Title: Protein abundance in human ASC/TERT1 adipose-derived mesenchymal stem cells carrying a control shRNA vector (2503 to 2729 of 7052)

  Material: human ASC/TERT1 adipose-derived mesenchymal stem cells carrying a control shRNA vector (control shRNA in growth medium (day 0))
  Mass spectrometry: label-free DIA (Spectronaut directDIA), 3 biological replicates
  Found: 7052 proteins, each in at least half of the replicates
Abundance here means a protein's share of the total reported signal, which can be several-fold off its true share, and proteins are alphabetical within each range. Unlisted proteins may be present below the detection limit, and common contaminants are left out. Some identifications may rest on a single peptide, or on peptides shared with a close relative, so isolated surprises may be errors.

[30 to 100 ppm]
  ABHD11
  C17orf75
  CHID1
  CHLSN
  CPSF4
  CSTF2T
  CYRIB
  DIAPH2
  DNASE1L1
  DOCK5
  EBNA1BP2
  EVA1A
  EXOC4
  FNDC3B
  FTL
  LIMD1
  LRP10
  MAOB
  MOCS2
  MRPL17
  MRPL46
  MTMR6
  MTX1
  MVK
  NADK2
  NAPG
  OSBPL8
  PEAK1
  PLIN2
  PPM1A
  PRKCD
  RBMXL1
  RRAGC
  SYPL1
  TMX3
  TOMM22
  UBR1
  VPS16

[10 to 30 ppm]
  ABCD3
  ACADM
  ACAP2
  ACP2
  ALDH3A2
  ANKRD17
  ANO6
  ARFGAP3
  ARHGAP35
  ATP13A1
  ATP6V1B1
  BCL10
  BICD2
  BOLA1
  BRD4
  C12orf57
  C6orf118
  CARS2
  CCDC134
  CCDC86
  CERT1
  CHERP
  CLPX
  CNOT9
  COA3
  COG3
  COG7
  COMMD1
  COMMD7
  CORO7
  CPS1
  CRELD2
  CSNK2A1
  CST3
  CTPS2
  CUL1
  CUL4A
  CYB5R1
  DAB2
  DAP3
  DARS2
  DCTD
  DDRGK1
  DDX47
  DECR2
  DERPC
  DLG1
  DNAJB12
  DNAJC3
  DOCK1
  DTNBP1
  EGLN1
  EHBP1
  EIF4G3
  EPN2
  EXOC2
  EXOSC6
  FADS1
  FAHD1
  FARP1
  FIP1L1
  FKBP11
  FLOT2
  FMNL3
  FTO
  FUCA2
  GLRX5
  GLYR1
  GNPTG
  HAT1
  HRAS
  IFT25
  ISOC1
  ITPA
  JCAD
  KIRREL1
  LAMP2
  LLGL1
  LSG1
  LYPLA2
  MARVELD1
  MCEE
  MCM3AP
  MCMBP
  MFAP1
  MICAL1
  MRPL13
  MRPL24
  MRPL47
  MRPL53
  MRPL55
  MTCL1
  MYLK
  MYO9B
  NCAPH
  NDUFB5
  NDUFS5
  NOP16
  NUBP2
  NUFIP2
  NUP43
  NUP58
  OLFML3
  PCBD1
  PDE6D
  PELO
  PHC2
  PITHD1
  PKN1
  PLEKHA2
  PLEKHO2
  POLDIP3
  PPM1G
  PPP1R2
  PPP1R21
  PPP2R5E
  PRMT5
  PRPF38A
  PRTFDC1
  PWP1
  QTRT1
  RAB11FIP5
  RABGEF1
  RABGGTB
  RBCK1
  RBM22
  RBM42
  RGS10
  RHOT1
  RING1
  RNF2
  RP2
  RPP25L
  RPS26
  RTF1
  RUNX2
  RWDD2B
  SCAI
  SCFD2
  SCRN2
  SCYL1
  SDF2
  SELENOF
  SERF2
  SHROOM2
  SKIC8
  SLC25A11
  SLC39A7
  SMARCB1
  SNRPD1
  SNX8
  SPAG7
  SPRYD4
  STK39
  STK4
  STX4
  TACC1
  TARS2
  TBC1D13
  TBC1D23
  TBK1
  THOC1
  TJP1
  TM9SF3
  TMED3
  TMEM87A
  TMF1
  TP53I3
  TRIP4
  TRMT10C
  TRNT1
  TUBB4A
  TUBGCP2
  TXNRD2
  UBE2L6
  UBLCP1
  UCHL3
  UGGT2
  VCPIP1
  VPS11
  VPS13C
  VPS18
  VTI1B
  WBP11
  WDR3
  WDR36
  WDR75
  ZC3H15
  ZRANB2